# APL6 (AP-3 complex subunit beta), Saccharomyces cerevisiae

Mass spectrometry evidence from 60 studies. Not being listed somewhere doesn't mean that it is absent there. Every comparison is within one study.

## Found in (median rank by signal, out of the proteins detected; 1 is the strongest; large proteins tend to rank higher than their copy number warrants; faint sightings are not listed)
- cultured cells: #1500 of 3500 (52 studies, middle half 1100 to 1900)
- meiotic cells: #1600 of 2600 (1 study)

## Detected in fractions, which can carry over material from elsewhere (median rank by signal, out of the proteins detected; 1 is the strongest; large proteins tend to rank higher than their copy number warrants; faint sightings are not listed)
- cultured cells, carbonate-washed membranes: #320 of 2900 (1 study)
- cultured cells, crude membranes: #440 of 3500 (1 study)
- cultured cells, ER membranes, Rtn1 immunoisolation: #480 of 1600 (1 study)
- cultured cells, chromatin: #1200 of 4300 (2 studies)

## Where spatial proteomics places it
- golgi apparatus: yeast cells
- Golgi apparatus: yeast cells

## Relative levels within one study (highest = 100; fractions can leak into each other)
- fractions of cultured cells: 30 kDa filter retentate 100, 50 kDa filter retentate 37

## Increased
- Hsf1 depletion with Msn2/Msn4 deletion vs wild type, at 37 °C for 60 min, in Saccharomyces cerevisiae cells: 1.9x (n=3)

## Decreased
- nitrogen limitation (C/N 50) vs carbon limitation, in Saccharomyces cerevisiae chemostat cultures at dilution rate 0.2 per hour: 1.4x (n=2)
- 10 h vs 0 h in sporulation medium, in diploid SK1 budding yeast cells: 2x (n=3)
- desiccated and rehydrated soluble fraction vs total lysate, in clarified lysate of Saccharomyces cerevisiae BY4742 cells from log-phase culture: 2.2x (n=3)

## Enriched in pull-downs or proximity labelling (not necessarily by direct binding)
- microcystin-LR beads (rapamycin-treated cells) vs empty beads, in pull-downs from Saccharomyces cerevisiae cell lysates: 2.2x (n=3)
- microcystin-LR beads (exponentially growing cells) vs empty beads, in pull-downs from Saccharomyces cerevisiae cell lysates: 2.1x (n=3)

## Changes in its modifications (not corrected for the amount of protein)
- S10 phosphorylation (P46682): 8 days of starvation vs exponential growth, both untreated, in Saccharomyces cerevisiae cells grown in SD medium: quantified only in day 8 untreated (n=3)
- S10 phosphorylation (P46682): nitrogen starvation vs exponential growth, wild type, in Saccharomyces cerevisiae wild-type cells grown in synthetic dextrose complete medium: 8.7x lower (n=6)
- S639 phosphorylation (P46682): 8 days of starvation vs exponential growth, both untreated, in Saccharomyces cerevisiae cells grown in SD medium: quantified only in day 8 untreated (n=3)
- S693 phosphorylation (P46682): nitrogen starvation vs exponential growth, wild type, in Saccharomyces cerevisiae wild-type cells grown in synthetic dextrose complete medium: 1.9x lower (n=6)
- S698 phosphorylation (P46682): nitrogen starvation vs exponential growth, wild type, in Saccharomyces cerevisiae wild-type cells grown in synthetic dextrose complete medium: 4.2x lower (n=6)